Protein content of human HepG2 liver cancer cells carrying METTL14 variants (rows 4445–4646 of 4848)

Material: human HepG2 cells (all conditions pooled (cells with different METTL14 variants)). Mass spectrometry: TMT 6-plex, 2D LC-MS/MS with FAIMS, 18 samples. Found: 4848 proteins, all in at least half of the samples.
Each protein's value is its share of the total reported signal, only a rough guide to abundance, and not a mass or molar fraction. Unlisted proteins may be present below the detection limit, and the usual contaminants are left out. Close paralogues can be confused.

rank	symbol	protein	amount (ppm)	detected_in
4445	SLC43A1	Large neutral amino acids transporter small subunit 3	0.91	13/18
4446	INTS3	Integrator complex subunit 3	0.91	11/18
4447	TRIO	Triple functional domain protein	0.9	10/18
4448	MRM3	rRNA methyltransferase 3, mitochondrial	0.9	12/18
4449	KTI12	Protein KTI12 homolog	0.89	10/18
4450	RRP1B	Ribosomal RNA processing protein 1 homolog B	0.89	14/18
4451	JAG1	Protein jagged-1	0.89	10/18
4452	SIVA1	Apoptosis regulatory protein Siva	0.89	10/18
4453	FAM107B	Protein FAM107B	0.89	11/18
4454	RAB9A	Ras-related protein Rab-9A	0.89	9/18
4455	RABIF	Guanine nucleotide exchange factor MSS4	0.88	10/18
4456	S100A16	Protein S100-A16	0.88	14/18
4457	ATG101	Autophagy-related protein 101	0.87	10/18
4458	GON7	EKC/KEOPS complex subunit GON7	0.87	14/18
4459	TBCEL	Tubulin-specific chaperone cofactor E-like protein	0.87	16/18
4460	CCDC85C	Coiled-coil domain-containing protein 85C	0.87	15/18
4461	UTP18	U3 small nucleolar RNA-associated protein 18 homolog	0.86	14/18
4462	MGAT4A	Alpha-1,3-mannosyl-glycoprotein 4-beta-N-acetylglucosaminyltransferase A	0.86	15/18
4463	IVNS1ABP	Influenza virus NS1A-binding protein	0.86	10/18
4464	LTN1	E3 ubiquitin-protein ligase listerin	0.86	16/18
4465	EPB41L5	Band 4.1-like protein 5	0.86	10/18
4466	SUDS3	Sin3 histone deacetylase corepressor complex component SDS3	0.86	10/18
4467	RB1	Retinoblastoma-associated protein	0.85	16/18
4468	MED18	Mediator of RNA polymerase II transcription subunit 18	0.84	12/18
4469	PALM2AKAP2	PALM2-AKAP2 fusion protein	0.84	16/18
4470	SPIRE1	Protein spire homolog 1	0.84	11/18
4471	BMS1	Ribosome biogenesis protein BMS1 homolog	0.84	10/18
4472	TRAF7	E3 ubiquitin-protein ligase TRAF7	0.83	12/18
4473	LRRC41	Leucine-rich repeat-containing protein 41	0.83	15/18
4474	PARG	Poly(ADP-ribose) glycohydrolase	0.83	11/18
4475	RAB11FIP3	Rab11 family-interacting protein 3	0.83	12/18
4476	SFXN5	Sideroflexin-5	0.83	9/18
4477	KAT8	Histone acetyltransferase KAT8	0.83	16/18
4478	NDUFB11	NADH dehydrogenase [ubiquinone] 1 beta subcomplex subunit 11, mitochondrial	0.83	14/18
4479	FEZ2	Fasciculation and elongation protein zeta-2	0.83	15/18
4480	NCOA4	Nuclear receptor coactivator 4	0.83	11/18
4481	UBE2F	NEDD8-conjugating enzyme UBE2F	0.82	10/18
4482	FOXK1	Forkhead box protein K1	0.82	11/18
4483	CCNA2	Cyclin-A2	0.82	12/18
4484	NOM1	Nucleolar MIF4G domain-containing protein 1	0.82	15/18
4485	PRKD3	Serine/threonine-protein kinase D3	0.81	10/18
4486	GPC6	Glypican-6	0.81	10/18
4487	PIK3CA	Phosphatidylinositol 4,5-bisphosphate 3-kinase catalytic subunit alpha isoform	0.81	14/18
4488	IMP4	U3 small nucleolar ribonucleoprotein protein IMP4	0.81	11/18
4489	KATNA1	Katanin p60 ATPase-containing subunit A1	0.81	14/18
4490	EXOC6B	Exocyst complex component 6B	0.81	14/18
4491	TIPIN	TIMELESS-interacting protein	0.8	13/18
4492	OAS3	2'-5'-oligoadenylate synthase 3	0.8	9/18
4493	FYCO1	FYVE and coiled-coil domain-containing protein 1	0.8	14/18
4494	AAK1	AP2-associated protein kinase 1	0.79	15/18
4495	UBAC1	Ubiquitin-associated domain-containing protein 1	0.79	12/18
4496	TMEM9	Proton-transporting V-type ATPase complex assembly regulator TMEM9	0.79	16/18
4497	CHD8/CHD7	Chromodomain-helicase-DNA-binding protein 8	0.78	15/18
4498	MTFP1	Mitochondrial fission process protein 1	0.78	10/18
4499	TRMU	Mitochondrial tRNA-specific 2-thiouridylase 1	0.78	10/18
4500	SLC46A1	Proton-coupled folate transporter	0.78	16/18
4501	BLOC1S3	Biogenesis of lysosome-related organelles complex 1 subunit 3	0.77	14/18
4502	TAB2	TGF-beta-activated kinase 1 and MAP3K7-binding protein 2	0.77	13/18
4503	SURF1	Surfeit locus protein 1	0.77	10/18
4504	MFSD5	Molybdate-anion transporter	0.77	14/18
4505	AP4B1	AP-4 complex subunit beta-1	0.77	15/18
4506	MOSPD2	Motile sperm domain-containing protein 2	0.77	11/18
4507	C2orf49	Ashwin	0.76	10/18
4508	OXNAD1	Oxidoreductase NAD-binding domain-containing protein 1	0.76	10/18
4509	DNAJB2	DnaJ homolog subfamily B member 2	0.76	10/18
4510	MANEA	Glycoprotein endo-alpha-1,2-mannosidase	0.76	12/18
4511	CENPV	Centromere protein V	0.76	10/18
4512	DIS3L	DIS3-like exonuclease 1	0.75	13/18
4513	TFCP2	Alpha-globin transcription factor CP2	0.75	10/18
4514	DSC2	Desmocollin-2	0.75	16/18
4515	KIF13A	Kinesin-like protein KIF13A	0.75	10/18
4516	USP9Y	Ubiquitin carboxyl-terminal hydrolase 9Y	0.75	12/18
4517	ZYG11B	Protein zyg-11 homolog B	0.75	12/18
4518	PDK2	[Pyruvate dehydrogenase (acetyl-transferring)] kinase isozyme 2, mitochondrial	0.74	11/18
4519	RBM28	RNA-binding protein 28	0.74	14/18
4520	GLTPD2	Glycolipid transfer protein domain-containing protein 2	0.74	9/18
4521	MED22	Mediator of RNA polymerase II transcription subunit 22	0.74	10/18
4522	GTF2H4	General transcription factor IIH subunit 4	0.74	14/18
4523	STAT6	Signal transducer and activator of transcription 6	0.74	10/18
4524	NAALADL1	Aminopeptidase NAALADL1	0.74	12/18
4525	PPTC7	Protein phosphatase PTC7 homolog	0.74	14/18
4526	PNKD	Probable thioesterase PNKD	0.73	11/18
4527	LMNB2	Lamin-B2	0.73	10/18
4528	HNF1A	Hepatocyte nuclear factor 1-alpha	0.73	10/18
4529	FKBP1B	Peptidyl-prolyl cis-trans isomerase FKBP1B	0.73	10/18
4530	PFKFB4	6-phosphofructo-2-kinase/fructose-2,6-bisphosphatase 4	0.72	10/18
4531	SAPCD2	Suppressor APC domain-containing protein 2	0.72	13/18
4532	DHX32	Putative pre-mRNA-splicing factor ATP-dependent RNA helicase DHX32	0.72	15/18
4533	DPCD	Protein DPCD	0.72	14/18
4534	UEVLD	Ubiquitin-conjugating enzyme E2 variant 3	0.71	10/18
4535	MZT2A/MZT2B	Mitotic-spindle organizing protein 2A	0.71	10/18
4536	RBM5	RNA-binding protein 5	0.71	10/18
4537	AGPAT1	1-acyl-sn-glycerol-3-phosphate acyltransferase alpha	0.71	15/18
4538	RIPOR1	Rho family-interacting cell polarization regulator 1	0.7	10/18
4539	TBCK	TBC domain-containing protein kinase-like protein	0.7	10/18
4540	E2F4	Transcription factor E2F4	0.7	11/18
4541	CSTF2T	Cleavage stimulation factor subunit 2 tau variant	0.7	10/18
4542	PLEKHA5	Pleckstrin homology domain-containing family A member 5	0.69	10/18
4543	GCFC2	Intron Large complex component GCFC2	0.69	15/18
4544	TIMM10B	Mitochondrial import inner membrane translocase subunit Tim10 B	0.68	10/18
4545	NISCH	Nischarin	0.68	15/18
4546	EYA3	Protein phosphatase EYA3	0.68	11/18
4547	MKI67	Proliferation marker protein Ki-67	0.68	10/18
4548	LZTS2	Leucine zipper putative tumor suppressor 2	0.68	17/18
4549	SUN2	SUN domain-containing protein 2	0.67	12/18
4550	IKBKB	Inhibitor of nuclear factor kappa-B kinase subunit beta	0.67	10/18
4551	RICTOR	Rapamycin-insensitive companion of mTOR	0.67	9/18
4552	OXCT1	Succinyl-CoA:3-ketoacid coenzyme A transferase 1, mitochondrial	0.67	14/18
4553	LAGE3	EKC/KEOPS complex subunit LAGE3	0.67	14/18
4554	SMARCD2/SMARCD3/SMARCD1	SWI/SNF-related matrix-associated actin-dependent regulator of chromatin subfamily D member 2	0.66	11/18
4555	PIEZO1	Piezo-type mechanosensitive ion channel component 1	0.66	10/18
4556	HPF1	Histone PARylation factor 1	0.66	10/18
4557	ALKBH5	RNA demethylase ALKBH5	0.66	12/18
4558	ZNF512	Zinc finger protein 512	0.65	10/18
4559	ARHGAP5	Rho GTPase-activating protein 5	0.65	10/18
4560	CXXC1	CXXC-type zinc finger protein 1	0.65	16/18
4561	PDE3B	cGMP-inhibited 3',5'-cyclic phosphodiesterase 3B	0.64	16/18
4562	FKRP	Ribitol 5-phosphate transferase FKRP	0.64	14/18
4563	CDR2	Cerebellar degeneration-related protein 2	0.64	14/18
4564	NKIRAS1	NF-kappa-B inhibitor-interacting Ras-like protein 1	0.64	15/18
4565	TRAPPC8	Trafficking protein particle complex subunit 8	0.64	14/18
4566	TSEN15	tRNA-splicing endonuclease subunit Sen15	0.63	12/18
4567	RAD21	Double-strand-break repair protein rad21 homolog	0.63	11/18
4568	GTPBP6	Putative GTP-binding protein 6	0.63	10/18
4569	THTPA	Thiamine-triphosphatase	0.63	10/18
4570	ASAP3	Arf-GAP with SH3 domain, ANK repeat and PH domain-containing protein 3	0.63	15/18
4571	FRG1	Protein FRG1	0.63	10/18
4572	HECTD3	E3 ubiquitin-protein ligase HECTD3	0.63	13/18
4573	PIK3R1	Phosphatidylinositol 3-kinase regulatory subunit alpha	0.63	10/18
4574	IFIT5	Interferon-induced protein with tetratricopeptide repeats 5	0.63	9/18
4575	CDK12	Cyclin-dependent kinase 12	0.63	10/18
4576	CYTH1	Cytohesin-1	0.63	10/18
4577	MET	Hepatocyte growth factor receptor	0.63	14/18
4578	DROSHA	Ribonuclease 3	0.63	10/18
4579	FCHSD2	F-BAR and double SH3 domains protein 2	0.63	13/18
4580	MCM3AP	Germinal-center associated nuclear protein	0.63	9/18
4581	ABLIM1	Actin-binding LIM protein 1	0.62	14/18
4582	DAB2IP	Disabled homolog 2-interacting protein	0.62	14/18
4583	FAM8A1	Protein FAM8A1	0.62	9/18
4584	RBM34	RNA-binding protein 34	0.62	9/18
4585	CRBN	Protein cereblon	0.62	16/18
4586	BLOC1S5	Biogenesis of lysosome-related organelles complex 1 subunit 5	0.62	9/18
4587	CD7	T-cell antigen CD7	0.62	11/18
4588	SPDL1	Protein Spindly	0.62	11/18
4589	APAF1	Apoptotic protease-activating factor 1	0.61	10/18
4590	HPS6	BLOC-2 complex member HPS6	0.61	9/18
4591	CMIP	C-Maf-inducing protein	0.61	11/18
4592	COMMD1	COMM domain-containing protein 1	0.61	10/18
4593	NAAA	N-acylethanolamine-hydrolyzing acid amidase	0.6	9/18
4594	RAB8B	Ras-related protein Rab-8B	0.6	10/18
4595	PDSS1	All trans-polyprenyl-diphosphate synthase PDSS1	0.6	11/18
4596	LIME1	Lck-interacting transmembrane adapter 1	0.6	10/18
4597	DNAJB12	DnaJ homolog subfamily B member 12	0.6	10/18
4598	HKDC1	Hexokinase HKDC1	0.59	14/18
4599	PISD	Phosphatidylserine decarboxylase proenzyme, mitochondrial	0.59	10/18
4600	POP7	Ribonuclease P protein subunit p20	0.59	14/18
4601	TAMM41	Phosphatidate cytidylyltransferase, mitochondrial	0.58	14/18
4602	NOC2L	Nucleolar complex protein 2 homolog	0.58	12/18
4603	TAF6	Transcription initiation factor TFIID subunit 6	0.58	11/18
4604	PNPLA4	Patatin-like phospholipase domain-containing protein 4	0.58	16/18
4605	ARPP19	cAMP-regulated phosphoprotein 19	0.58	11/18
4606	WARS2	Tryptophan--tRNA ligase, mitochondrial	0.58	11/18
4607	PHYHD1	Phytanoyl-CoA dioxygenase domain-containing protein 1	0.58	9/18
4608	ARHGAP27	Rho GTPase-activating protein 27	0.58	14/18
4609	PPP1R18	Phostensin	0.57	10/18
4610	PLEKHA1	Pleckstrin homology domain-containing family A member 1	0.57	10/18
4611	H1-5	Histone H1.5	0.56	10/18
4612	RETREG2	Reticulophagy regulator 2	0.56	10/18
4613	TACC2	Transforming acidic coiled-coil-containing protein 2	0.55	11/18
4614	HABP4	Intracellular hyaluronan-binding protein 4	0.55	14/18
4615	RHOT1	Mitochondrial Rho GTPase 1	0.55	10/18
4616	TRIM15	E3 ubiquitin-protein ligase TRIM15	0.55	11/18
4617	FHIP2B	FHF complex subunit HOOK-interacting protein 2B	0.55	12/18
4618	PMF1	Polyamine-modulated factor 1	0.55	9/18
4619	AKAP10	A-kinase anchor protein 10, mitochondrial	0.54	13/18
4620	FAM3A	Protein FAM3A	0.54	12/18
4621	INTS10	Integrator complex subunit 10	0.54	10/18
4622	SLC27A1	Long-chain fatty acid transport protein 1	0.54	10/18
4623	NUDT16L1	Tudor-interacting repair regulator protein	0.54	9/18
4624	PEX13	Peroxisomal membrane protein PEX13	0.54	14/18
4625	ARPIN	Arpin	0.54	12/18
4626	IL1RAP	Interleukin-1 receptor accessory protein	0.54	14/18
4627	PMM1	Phosphomannomutase 1	0.53	11/18
4628	PSEN1	Presenilin-1	0.53	12/18
4629	C12orf57	Protein C10	0.53	10/18
4630	DCAF15	DDB1- and CUL4-associated factor 15	0.53	12/18
4631	UBL7	Ubiquitin-like protein 7	0.53	12/18
4632	OIP5	Protein Mis18-beta	0.53	10/18
4633	SUGP1	SURP and G-patch domain-containing protein 1	0.53	11/18
4634	ZNF598	E3 ubiquitin-protein ligase ZNF598	0.53	12/18
4635	SLC33A1	Acetyl-coenzyme A transporter 1	0.52	9/18
4636	WIPF2	WAS/WASL-interacting protein family member 2	0.52	15/18
4637	RPL37	Large ribosomal subunit protein eL37	0.52	13/18
4638	WDR33	pre-mRNA 3' end processing protein WDR33	0.52	12/18
4639	LIAS	Lipoyl synthase, mitochondrial	0.52	10/18
4640	TYSND1	Peroxisomal leader peptide-processing protease	0.51	9/18
4641	PPP1R12C	Protein phosphatase 1 regulatory subunit 12C	0.51	14/18
4642	NIPBL	Nipped-B-like protein	0.51	14/18
4643	MLX	Max-like protein X	0.51	10/18
4644	SMARCAL1	SWI/SNF-related matrix-associated actin-dependent regulator of chromatin subfamily A-like protein 1	0.51	14/18
4645	EIF4EBP2	Eukaryotic translation initiation factor 4E-binding protein 2	0.51	14/18
4646	DGAT1	Diacylglycerol O-acyltransferase 1	0.51	11/18